Title: Chaetomium thermophilum Putative asparagine-rich protein (CTHT_0028470)

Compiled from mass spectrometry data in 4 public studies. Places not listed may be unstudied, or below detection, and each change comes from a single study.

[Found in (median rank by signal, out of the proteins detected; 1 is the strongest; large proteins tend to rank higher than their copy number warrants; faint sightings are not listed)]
* cultured cells	no. 1200 of 5000 (1 study)
* mycelium	no. 1400 of 3700 (1 study)

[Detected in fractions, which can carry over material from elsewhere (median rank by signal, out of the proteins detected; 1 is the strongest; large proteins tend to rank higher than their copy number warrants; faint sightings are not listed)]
* cultured cells, high-molecular-weight SEC fractions	no. 500 of 3000 (1 study)

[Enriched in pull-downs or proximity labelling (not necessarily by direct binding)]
* SND3-TwinStrep/CCDC47-FLAG pull-down vs wild-type control pull-down, both in the ribosome-pellet fraction, in ribosome-pellet fraction of anti-FLAG pull-downs from Chaetomium thermophilum membranes: quantified only in SND3/CCDC47 pellet (n=4)